M6PR, Mannose-6-phosphate receptor, cation dependent in Gallus gallus [A0A1L1RMY8]

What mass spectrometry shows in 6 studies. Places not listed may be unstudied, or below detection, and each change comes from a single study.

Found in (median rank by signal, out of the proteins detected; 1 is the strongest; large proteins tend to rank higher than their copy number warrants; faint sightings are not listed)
- brain — no. 1200 of 6300 (1 study)
- DT40 cells — no. 2900 of 6100 (1 study)
- bursa of Fabricius (Gallus gallus with Reticuloendotheliosis virus) — no. 3000 of 5600 (1 study)
- liver — no. 3500 of 5300 (1 study)

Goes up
- day 15 vs day 1 of chondrogenic culture — chondrogenic micromass cultures from chicken embryonic limb bud chondroprogenitor cells — 4.1× (n=3)
- day 6 vs day 1 of chondrogenic culture — chondrogenic micromass cultures from chicken embryonic limb bud chondroprogenitor cells — 2.3× (n=3)

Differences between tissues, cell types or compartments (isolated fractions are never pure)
- migrasomes (collagen) vs cell body — Gallus gallus embryo cells — 2.1× higher (n=3)